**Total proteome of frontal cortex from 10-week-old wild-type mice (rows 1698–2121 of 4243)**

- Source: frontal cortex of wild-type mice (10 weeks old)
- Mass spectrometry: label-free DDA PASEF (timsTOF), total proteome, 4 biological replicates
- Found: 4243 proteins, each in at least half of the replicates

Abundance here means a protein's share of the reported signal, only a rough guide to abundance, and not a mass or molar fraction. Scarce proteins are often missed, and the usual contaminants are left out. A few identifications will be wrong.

Aspa [Q8R3P0]: 72 ppm; Cdc42bpa [Q3UU96]: 72 ppm; Sorbs1 [Q62417]: 72 ppm; Trim9 [Q8C7M3]: 72 ppm; Sgta [Q8BJU0]: 72 ppm; RTRAF [Q9CQE8]: 72 ppm; Gabrb3 [P63080]: 72 ppm; Arl3 [Q9WUL7]: 72 ppm; Gpx1 [P11352]: 72 ppm; Shroom2 [A2ALU4]: 72 ppm; Cyp2d10 [P24456]: 72 ppm; Mark2 [Q05512]: 72 ppm; Snrpb [P27048]: 71 ppm; Tmx4 [Q8C0L0]: 71 ppm; Ube2d3 [P61079]: 71 ppm; Acadm [P45952]: 71 ppm; Oga [Q9EQQ9]: 71 ppm; Cryz [P47199]: 71 ppm; Rheb [Q921J2]: 71 ppm; Mlec [Q6ZQI3]: 71 ppm; Eppk1 [Q8R0W0]: 71 ppm; Tcea1 [P10711]: 71 ppm; Ubxn6 [Q99PL6]: 71 ppm; Ciapin1 [Q8WTY4]: 71 ppm; Dlgap2 [Q8BJ42]: 71 ppm; Pitpnc1 [Q8K4R4]: 70 ppm; Api5 [O35841]: 70 ppm; Vps51 [Q3UVL4]: 70 ppm.
Psme1 [P97371]: 70 ppm; Tfam [P40630]: 70 ppm; Vti1b [O88384]: 70 ppm; Chchd2 [Q9D1L0]: 70 ppm; Hmga1 [P17095]: 70 ppm; Grm8 [P47743]: 70 ppm; Ighg2a [P01865]: 70 ppm; Iars1 [Q8BU30]: 69 ppm; Nckipsd [Q9ESJ4]: 69 ppm; Akr7a2 [Q8CG76]: 69 ppm; Dtna [Q9D2N4]: 69 ppm; Ryr2 [E9Q401]: 69 ppm; Calcoco1 [Q8CGU1]: 69 ppm; Pin4 [Q9CWW6]: 69 ppm; Frmd4b [Q920B0]: 69 ppm; Wasl [Q91YD9]: 69 ppm; Adsl [P54822]: 69 ppm; Fsip2 [A2ARZ3]: 69 ppm; Dpp3 [Q99KK7]: 69 ppm; Jup [Q02257]: 69 ppm; Plxna4 [Q80UG2]: 69 ppm; Ptprn2 [P80560]: 69 ppm; Lars1 [Q8BMJ2]: 69 ppm; Hook1 [Q8BIL5]: 69 ppm; Txn2 [P97493]: 69 ppm; Stxbp5l [Q5DQR4]: 69 ppm; Ppp1r13b [Q62415]: 68 ppm; Slc38a3 [Q9DCP2]: 68 ppm.
Gclc [P97494]: 68 ppm; Arrb1 [Q8BWG8]: 68 ppm; Snrpa [Q62189]: 68 ppm; Osbpl8 [B9EJ86]: 68 ppm; Lamb2 [Q61292]: 68 ppm; Ap3m2 [Q8R2R9]: 68 ppm; Map9 [Q3TRR0]: 68 ppm; Vps29 [Q9QZ88]: 68 ppm; Tpm2 [P58774]: 68 ppm; Prkaa1 [Q5EG47]: 68 ppm; Dhrs1 [Q99L04]: 68 ppm; Rab27b [Q99P58]: 68 ppm; F8 [Q06194]: 67 ppm; Ppp1r12a [Q9DBR7]: 67 ppm; G6pdx [Q00612]: 67 ppm; Mtx1 [P47802]: 67 ppm; Cat [P24270]: 67 ppm; Sh3glb1 [Q9JK48]: 67 ppm; Rabgap1 [A2AWA9]: 67 ppm; Cd82 [P40237]: 67 ppm; Pdzd8 [B9EJ80]: 67 ppm; Cep350 [E9Q309]: 67 ppm; Sort1 [Q6PHU5]: 67 ppm; Slc27a1 [Q60714]: 67 ppm; Acy1 [Q99JW2]: 66 ppm; Unc13a [Q4KUS2]: 66 ppm; Mapk10 [Q61831]: 66 ppm; Akr1e2 [Q9DCT1]: 66 ppm.
Srpk2 [O54781]: 66 ppm; Lztfl1 [Q9JHQ5]: 66 ppm; Rnf214 [Q8BFU3]: 66 ppm; Atp6ap1 [Q9R1Q9]: 66 ppm; L2hgdh [Q91YP0]: 66 ppm; Acaa1a [Q921H8]: 66 ppm; Pafah1b3 [Q61205]: 66 ppm; Pdcd10 [Q8VE70]: 66 ppm; Rnf213 [E9Q555]: 66 ppm; Crtc1 [Q68ED7]: 66 ppm; Slk [O54988]: 66 ppm; Hcn1 [O88704]: 66 ppm; Anxa11 [P97384]: 65 ppm; Bphl [Q8R164]: 65 ppm; Rplp2 [P99027]: 65 ppm; Enah [Q03173]: 65 ppm; Ppa2 [Q91VM9]: 65 ppm; Cops3 [O88543]: 65 ppm; Scai [Q8C8N2]: 65 ppm; Hadh [Q61425]: 65 ppm; Plcg1 [Q62077]: 65 ppm; Eif2s1 [Q6ZWX6]: 65 ppm; Bola2 [Q8BGS2]: 65 ppm; Eif1ax [Q8BMJ3]: 65 ppm; Vps16 [Q920Q4]: 65 ppm; Copa [Q8CIE6]: 65 ppm; Atxn2 [O70305]: 65 ppm; Ufm1 [P61961]: 64 ppm.
Blvra [Q9CY64]: 64 ppm; Cryab [P23927]: 64 ppm; Tlr13 [Q6R5N8]: 64 ppm; Fn3krp [Q8K274]: 64 ppm; FAM120A [Q6A0A9]: 64 ppm; Grin2b [Q01097]: 64 ppm; Rabgap1l [A6H6A9]: 64 ppm; Pak5 [Q8C015]: 64 ppm; Pls1 [Q3V0K9]: 64 ppm; Trap1 [Q9CQN1]: 64 ppm; Rabep1 [O35551]: 64 ppm; Megf8 [P60882]: 63 ppm; Prodh [Q9WU79]: 63 ppm; Ehd1 [Q9WVK4]: 63 ppm; Pitpnm2 [Q6ZPQ6]: 63 ppm; Csnk2b [P67871]: 63 ppm; Pitpnm1 [O35954]: 63 ppm; Rars1 [Q9D0I9]: 63 ppm; Plcl1 [Q3USB7]: 63 ppm; Uso1 [Q9Z1Z0]: 63 ppm; Cep170 [Q6A065]: 63 ppm; Flna [Q8BTM8]: 63 ppm; Hcn2 [O88703]: 63 ppm; Eftud2 [O08810]: 63 ppm; Srrm2 [Q8BTI8]: 63 ppm; Srgap1 [Q91Z69]: 63 ppm; Cyfip1 [Q7TMB8]: 63 ppm; Myo18a [Q9JMH9]: 63 ppm.
Ipo7 [Q9EPL8]: 62 ppm; Nans [Q99J77]: 62 ppm; Gabrb2 [P63137]: 62 ppm; Map1s [Q8C052]: 62 ppm; Dnajb11 [Q99KV1]: 62 ppm; Borcs5 [Q9D920]: 62 ppm; Mtmr2 [Q9Z2D1]: 62 ppm; Tars3 [Q8BLY2]: 62 ppm; Puf60 [Q3UEB3]: 62 ppm; Abcb7 [Q61102]: 62 ppm; Wfs1 [P56695]: 62 ppm; Ppl [Q9R269]: 62 ppm; Eif3k [Q9DBZ5]: 62 ppm; Cmas [Q99KK2]: 61 ppm; Slc17a7 [Q3TXX4]: 61 ppm; Stoml2 [Q99JB2]: 61 ppm; Rgs7bp [Q8BQP9]: 61 ppm; Elfn2 [Q68FM6]: 61 ppm; Eci2 [Q9WUR2]: 61 ppm; Chmp6 [P0C0A3]: 61 ppm; Hsd17b8 [P50171]: 61 ppm; Eif3d [O70194]: 61 ppm; Hibch [Q8QZS1]: 61 ppm; Reep2 [Q8VCD6]: 61 ppm; Cavin1 [O54724]: 61 ppm; Cnpy3 [Q9DAU1]: 61 ppm; Cope [O89079]: 61 ppm; Timm9 [Q9WV98]: 61 ppm.
Fgfr1op2 [Q9CRA9]: 61 ppm; Pmm2 [Q9Z2M7]: 61 ppm; Raly [Q64012]: 61 ppm; Wdr54 [Q9R0D8]: 61 ppm; Fkbp1b [Q9Z2I2]: 61 ppm; Ddb1 [Q3U1J4]: 60 ppm; Sez6l [Q6P1D5]: 60 ppm; Pkp4 [Q68FH0]: 60 ppm; Nck2 [O55033]: 60 ppm; Ahsg [P29699]: 60 ppm; Srp14 [P16254]: 60 ppm; Farsb [Q9WUA2]: 60 ppm; Sec31a [Q3UPL0]: 60 ppm; Fam131b [Q3TY60]: 60 ppm; Ggt7 [Q99JP7]: 60 ppm; Hapln1 [Q9QUP5]: 60 ppm; Vps9d1 [Q8C190]: 60 ppm; Eif3a [P23116]: 60 ppm; Mtarc2 [Q922Q1]: 60 ppm; Slc30a9 [Q5IRJ6]: 60 ppm; Rab3gap1 [Q80UJ7]: 60 ppm; Habp4 [Q9JKS5]: 59 ppm; Rab21 [P35282]: 59 ppm; Ppig [A2AR02]: 59 ppm; Zyx [Q62523]: 59 ppm; Chid1 [Q922Q9]: 59 ppm; Eif3i [Q9QZD9]: 59 ppm; U2af2 [P26369]: 59 ppm.
Carmil2 [Q3V3V9]: 59 ppm; Rpl9 [P51410]: 59 ppm; Trrap [Q80YV3]: 59 ppm; Sf3a1 [Q8K4Z5]: 59 ppm; Lsm12 [Q9D0R8]: 59 ppm; Txndc17 [Q9CQM5]: 59 ppm; Gnal [Q8CGK7]: 59 ppm; Vgf [Q0VGU4]: 59 ppm; Uba6 [Q8C7R4]: 59 ppm; Aldh3a2 [P47740]: 59 ppm; Igsf21 [Q7TNR6]: 59 ppm; Tceal3 [Q8R0A5]: 58 ppm; Fis1 [Q9CQ92]: 58 ppm; G3bp2 [P97379]: 58 ppm; Slc12a6 [Q924N4]: 58 ppm; Hp [Q61646]: 58 ppm; Pam16 [Q9CQV1]: 58 ppm; Pdpk1 [Q9Z2A0]: 58 ppm; Gss [P51855]: 58 ppm; Chl1 [P70232]: 58 ppm; Smc1a [Q9CU62]: 58 ppm; Txndc5 [Q91W90]: 58 ppm; Fkbp4 [P30416]: 58 ppm; Tjp2 [Q9Z0U1]: 58 ppm; Ncald [Q91X97]: 58 ppm; Osbpl1a [Q91XL9]: 58 ppm; Tgm2 [P21981]: 58 ppm; Csnk1d [Q9DC28]: 58 ppm.
Elfn1 [Q8C8T7]: 57 ppm; Itgb2 [P11835]: 57 ppm; Mcrip1 [Q3UGS4]: 57 ppm; Gcsh [Q91WK5]: 57 ppm; Myh4 [Q5SX39]: 57 ppm; Cpsf7 [Q8BTV2]: 57 ppm; Kars1 [Q99MN1]: 57 ppm; Acsf2 [Q8VCW8]: 57 ppm; Enpp6 [Q8BGN3]: 57 ppm; Srsf5 [O35326]: 57 ppm; Sf3a3 [Q9D554]: 57 ppm; Ppp6r2 [Q8R3Q2]: 57 ppm; Arfip2 [Q8K221]: 57 ppm; Zfyve1 [Q810J8]: 57 ppm; Cyth2 [P63034]: 57 ppm; Eif3g [Q9Z1D1]: 56 ppm; Rpl30 [P62889]: 56 ppm; Snrnp70 [Q62376]: 56 ppm; Ehbp1 [Q69ZW3]: 56 ppm; Tiprl [Q8BH58]: 56 ppm; Fga [E9PV24]: 56 ppm; Tmed10 [Q9D1D4]: 56 ppm; Aarsd1 [Q3THG9]: 56 ppm; Ube2k [P61087]: 56 ppm; Rps15a [P62245]: 56 ppm; Pcyt2 [Q922E4]: 56 ppm; Cpne1 [Q8C166]: 56 ppm; Rpl10 [Q6ZWV3]: 56 ppm.
Gprc5b [Q923Z0]: 56 ppm; Prkcz [Q02956]: 56 ppm; Sez6l2 [Q4V9Z5]: 56 ppm; Pabpn1 [Q8CCS6]: 56 ppm; Ap2s1 [P62743]: 56 ppm; Rac3 [P60764]: 56 ppm; Exoc3 [Q6KAR6]: 55 ppm; Osbp [Q3B7Z2]: 55 ppm; Pmpca [Q9DC61]: 55 ppm; Eif2s3x [Q9Z0N1]: 55 ppm; Mars1 [Q68FL6]: 55 ppm; Rangap1 [P46061]: 55 ppm; Col7a1 [Q63870]: 55 ppm; Mrtfb [P59759]: 55 ppm; Tmem263 [Q9DAM7]: 55 ppm; Acsl3 [Q9CZW4]: 55 ppm; YJ005 [Q6PIU9]: 55 ppm; Blmh [Q8R016]: 55 ppm; Psmb7 [P70195]: 55 ppm; Dnajb12 [Q9QYI4]: 55 ppm; C2cd4c [Q5HZI2]: 55 ppm; Ubr4 [A2AN08]: 55 ppm; Isca2 [Q9DCB8]: 55 ppm; Hpca [P84075]: 55 ppm; Uggt1 [Q6P5E4]: 55 ppm; Faf2 [Q3TDN2]: 54 ppm; Enoph1 [Q8BGB7]: 54 ppm; Pycr2 [Q922Q4]: 54 ppm.
Cars1 [Q9ER72]: 54 ppm; Flad1 [Q8R123]: 54 ppm; Aco1 [P28271]: 54 ppm; Acin1 [Q9JIX8]: 54 ppm; Rnmt [Q9D0L8]: 54 ppm; Vipas39 [Q8BGQ1]: 54 ppm; Mrpl23 [O35972]: 54 ppm; Hk2 [O08528]: 54 ppm; Ttc9b [Q9D6E4]: 54 ppm; Otud6b [Q8K2H2]: 54 ppm; Cntnap2 [Q9CPW0]: 54 ppm; Rgs14 [P97492]: 54 ppm; Etf1 [Q8BWY3]: 54 ppm; Mrrf [Q9D6S7]: 54 ppm; Agk [Q9ESW4]: 54 ppm; Tinagl1 [Q99JR5]: 54 ppm; Mark1 [Q8VHJ5]: 54 ppm; Srrm1 [Q52KI8]: 53 ppm; Ssbp1 [Q9CYR0]: 53 ppm; Crabp1 [P62965]: 53 ppm; Mtfr1l [Q9CWE0]: 53 ppm; Chtop [Q9CY57]: 53 ppm; Ptprt [Q99M80]: 53 ppm; Acot9 [Q9R0X4]: 53 ppm; Ykt6 [Q9CQW1]: 53 ppm; Fbxo41 [Q6NS60]: 53 ppm; Stk24 [Q99KH8]: 53 ppm; Coro2b [Q8BH44]: 53 ppm.
Vps50 [Q8CI71]: 53 ppm; Apeh [Q8R146]: 53 ppm; Rpl35 [Q6ZWV7]: 53 ppm; Exoc1 [Q8R3S6]: 53 ppm; Qki [Q9QYS9]: 53 ppm; Kcna2 [P63141]: 53 ppm; Gk [Q64516]: 53 ppm; Rab3b [Q9CZT8]: 53 ppm; Cdkl5 [Q3UTQ8]: 52 ppm; Rrbp1 [Q99PL5]: 52 ppm; Brsk2 [Q69Z98]: 52 ppm; Mylk [Q6PDN3]: 52 ppm; Snrpe [P62305]: 52 ppm; Cand2 [Q6ZQ73]: 52 ppm; Mcu [Q3UMR5]: 52 ppm; Flnc [Q8VHX6]: 52 ppm; Ahi1 [Q8K3E5]: 52 ppm; Exoc2 [Q9D4H1]: 52 ppm; Adam11 [Q9R1V4]: 52 ppm; Me2 [Q99KE1]: 52 ppm; Rasip1 [Q3U0S6]: 52 ppm; Ddx19a [Q61655]: 52 ppm; Hspb1 [P14602]: 51 ppm; Strn3 [Q9ERG2]: 51 ppm; Pklr [P53657]: 51 ppm; Gng3 [P63216]: 51 ppm; Sri [Q6P069]: 51 ppm; Msi2 [Q920Q6]: 51 ppm.
Mcee [Q9D1I5]: 51 ppm; Ddx42 [Q810A7]: 51 ppm; Tigar [Q8BZA9]: 51 ppm; Tcerg1 [Q8CGF7]: 51 ppm; Rap2a [Q80ZJ1]: 51 ppm; Washc2 [Q6PGL7]: 51 ppm; Asah1 [Q9WV54]: 51 ppm; Pqbp1 [Q91VJ5]: 51 ppm; Synj2bp [Q9D6K5]: 50 ppm; Eif3e [P60229]: 50 ppm; Lrrfip2 [Q91WK0]: 50 ppm; Wasf3 [Q8VHI6]: 50 ppm; Arfgap2 [Q99K28]: 50 ppm; Osbpl10 [S4R1M9]: 50 ppm; Uba3 [Q8C878]: 50 ppm; Prkcd [P28867]: 50 ppm; Psmd14 [O35593]: 50 ppm; Fam169a [Q5XG69]: 50 ppm; Gfm1 [Q8K0D5]: 50 ppm; Plcd1 [Q8R3B1]: 50 ppm; Msh3 [P13705]: 50 ppm; Anxa3 [O35639]: 50 ppm; Ttc1 [Q91Z38]: 50 ppm; Ppp6r3 [Q922D4]: 50 ppm; Prpsap1 [Q9D0M1]: 50 ppm; Shisa6 [Q3UH99]: 50 ppm; Eva1a [Q91WM6]: 50 ppm; Hspa1l [P16627]: 50 ppm.
Sec13 [Q9D1M0]: 50 ppm; Usp7 [Q6A4J8]: 50 ppm; Mrps7 [Q80X85]: 50 ppm; Ubqln1 [Q8R317]: 50 ppm; Begain [Q68EF6]: 50 ppm; Klc2 [O88448]: 50 ppm; Cops6 [O88545]: 50 ppm; Bles03 [Q8VD62]: 50 ppm; Aip [O08915]: 50 ppm; Smarcc2 [Q6PDG5]: 50 ppm; Cyb5r3 [Q9DCN2]: 49 ppm; Timm10 [P62073]: 49 ppm; Aida [Q8C4Q6]: 49 ppm; Bcl2l13 [P59017]: 49 ppm; Dag1 [Q62165]: 49 ppm; Mycbp2 [Q7TPH6]: 49 ppm; Lgals1 [P16045]: 49 ppm; Rab4b [Q91ZR1]: 49 ppm; Mdga2 [P60755]: 49 ppm; Camsap3 [Q80VC9]: 49 ppm; Pgk2 [P09041]: 49 ppm; Ipo4 [Q8VI75]: 49 ppm; Mfn2 [Q80U63]: 49 ppm; Clvs1 [Q9D4C9]: 49 ppm; Nup210 [Q9QY81]: 49 ppm; Thnsl1 [Q8BH55]: 49 ppm; Srsf10 [Q9R0U0]: 49 ppm; Adprh [P54923]: 49 ppm.
Tpx2 [A2APB8]: 49 ppm; Mpp1 [P70290]: 49 ppm; Uchl5 [Q9WUP7]: 49 ppm; Vwa8 [Q8CC88]: 49 ppm; Cpne7 [Q0VE82]: 49 ppm; Agfg2 [Q80WC7]: 48 ppm; Eif3m [Q99JX4]: 48 ppm; Copz1 [P61924]: 48 ppm; Cd81 [P35762]: 48 ppm; Txndc12 [Q9CQU0]: 48 ppm; Adgrb3 [Q80ZF8]: 48 ppm; Psmb3 [Q9R1P1]: 48 ppm; Cul4b [A2A432]: 48 ppm; Snap29 [Q9ERB0]: 48 ppm; Bcam [Q9R069]: 48 ppm; Pcnp [Q6P8I4]: 48 ppm; Cpd [O89001]: 48 ppm; Magi3 [Q9EQJ9]: 48 ppm; Htra2 [Q9JIY5]: 48 ppm; Lin7a [Q8JZS0]: 48 ppm; Vbp1 [P61759]: 48 ppm; Emc2 [Q9CRD2]: 48 ppm; Gpt [Q8QZR5]: 48 ppm; Eif3j1 [Q3UGC7]: 48 ppm; Plxnb1 [Q8CJH3]: 48 ppm; Carhsp1 [Q9CR86]: 48 ppm; Praf2 [Q9JIG8]: 48 ppm; Sh3kbp1 [Q8R550]: 48 ppm.
Htt [P42859]: 48 ppm; Prps2 [Q9CS42]: 48 ppm; Fbxo2 [Q80UW2]: 48 ppm; Rap1b [Q99JI6]: 48 ppm.